## Mus musculus Zdhhc8 Palmitoyltransferase ZDHHC8 [Q5Y5T5]

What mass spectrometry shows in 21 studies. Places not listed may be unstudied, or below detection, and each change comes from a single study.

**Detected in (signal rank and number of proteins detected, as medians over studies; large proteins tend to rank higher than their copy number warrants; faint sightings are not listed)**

  brain	no. 4300 of 9400 (3 studies, 3000 to 5600)
  cerebral cortex	no. 4000 of 7500 (2 studies, 3500 to 4500)
  cortical neurons	no. 5100 of 8600 (1 study)
  striatum	no. 6000 of 8800 (1 study)
  embryonic fibroblasts	no. 6100 of 8800 (1 study)

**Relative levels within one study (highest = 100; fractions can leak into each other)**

  fractions of 4T1 cells: small extracellular vesicles 100, 2800 g pellet 22, blebbisomes 18, large extracellular vesicles 4

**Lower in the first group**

  splenic follicular B cells from mice, sorted and activated in culture with anti-IgM and IL-4 for 24 h; Myc knockout vs control: quantified only in Control (n=3)
  mouse embryonic fibroblasts and early iPSC colonies during reprogramming with Yamanaka factors; day 3 vs day 0 of reprogramming, CYLD-deficient: 1.7× (n=3)

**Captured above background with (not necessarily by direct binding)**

  streptavidin pull-downs of biotinylated proteins from mouse cortical neurons; PSD95 turboID vs cytosolic turboID: 3.9× (n=2)
  biotinylated proteins captured from hippocampal CA1 pyramidal neurons of mice; PSD95 intrabody-TurboID vs control TurboID, wild-type mice, 1 month: 4.8× (n=4)
  biotinylated proteins captured from hippocampal CA1 pyramidal neurons of mice; PSD95 intrabody-TurboID vs control TurboID, AppNL-G-F mice, 1 month: 3.9× (n=4)
  biotinylated proteins captured from hippocampal CA1 pyramidal neurons of mice; PSD95 intrabody-TurboID vs control TurboID, wild-type mice, 6 months: 4.5× (n=4)
  biotinylated proteins captured from hippocampal CA1 pyramidal neurons of mice; PSD95 intrabody-TurboID vs control TurboID, AppNL-G-F mice, 6 months: 4.5× (n=4); this study has 3 more such comparisons
  streptavidin pull-downs of biotinylated proteins from mouse im-PSC-C2 pancreatic fibroblasts; BirA*-ILK proximity labelling vs BirA* control: quantified only in ILK bait (n=3)
  streptavidin pull-downs of biotinylated proteins from mouse im-PSC-C2 pancreatic fibroblasts; BirA*-α-parvin proximity labelling vs BirA* control: quantified only in α-Parvin bait (n=3)
  streptavidin pull-downs from somatosensory cortex of Tlx3-Cre mice (layer 5 IT neurons); PSD-targeted TurboID vs no TurboID: 8.1× (n=2)
  streptavidin pull-downs from somatosensory cortex of Tlx3-Cre mice (layer 5 IT neurons); PSD-targeted TurboID vs cytoplasmic TurboID: 3.8× (n=3)
  streptavidin pull-downs from somatosensory cortex of Sim1-Cre mice (layer 5 PT neurons); PSD-targeted TurboID vs no TurboID: 3.1× (n=2)
  streptavidin pull-downs from somatosensory cortex of Sim1-Cre mice (layer 5 PT neurons); PSD-targeted TurboID vs cytoplasmic TurboID: 3× (n=3)

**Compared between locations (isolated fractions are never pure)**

  Mus musculus T-cell blasts; TIS vs parental cell lysate: 19× higher (n=3)

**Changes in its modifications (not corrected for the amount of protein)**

  S300 phosphorylation (Q5Y5T5): mouse Ba/F3 pro-B cells expressing JAK2 V617F; Ybx1 shRNA knockdown vs non-targeting shRNA: 1.9× lower (n=4)
  S523 phosphorylation (Q5Y5T5): mouse 3T3-L1 adipocytes differentiated in culture; dexamethasone vs untreated, both insulin-stimulated: 1.6× lower (n=4)
  S523 phosphorylation (Q5Y5T5): mouse 3T3-L1 adipocytes differentiated in culture; dexamethasone vs untreated, both unstimulated: 2.3× lower (n=4)
  S523 phosphorylation (Q5Y5T5): mouse NIH3T3 cell clones stably expressing human Erk1; day 3 vs day 1 after plating, Erk1 R84H: 3.1× lower (n=3)
  S672 phosphorylation (Q5Y5T5): mouse 3T3-L1 adipocytes differentiated in culture; insulin (100 nM, 10 min) vs no insulin, in MPQ-treated cells: 1.7× lower (n=4)
  S672 phosphorylation (Q5Y5T5): quiescent primary lung fibroblasts from mice, grown to confluence in culture; 450 mOsm/l medium vs 350 mOsm/l control, both at 37 °C: 1.4× lower (n=2)
  S679 phosphorylation (Q5Y5T5): cultured hippocampal neurons from mouse embryos (DIV21); high KCl (56 mM, 5 min) vs low KCl (5.6 mM, 5 min): 1.6× lower (n=4)
  Y91 phosphotyrosine (Q5Y5T5): mouse NMuMG mammary epithelial cells stably expressing the indicated construct; Fgfr2 lacking exon 18 vs full-length Fgfr2: 1.6× lower (n=3)